**PBANKA_1137000 (bergheilysin), Plasmodium berghei**

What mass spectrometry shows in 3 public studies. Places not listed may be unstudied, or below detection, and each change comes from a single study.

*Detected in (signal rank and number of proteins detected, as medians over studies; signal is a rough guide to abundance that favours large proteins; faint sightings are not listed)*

zygotes — rank 57 of 1200 (1 study)
schizonts — rank 160 of 1800 (1 study)
salivary gland (Anopheles gambiae with Plasmodium berghei) — rank 1300 of 3000 (1 study)

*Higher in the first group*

Plasmodium berghei infection vs uninfected — salivary glands of adult female Anopheles gambiae mosquitoes — quantified only in P. berghei infected (n=3)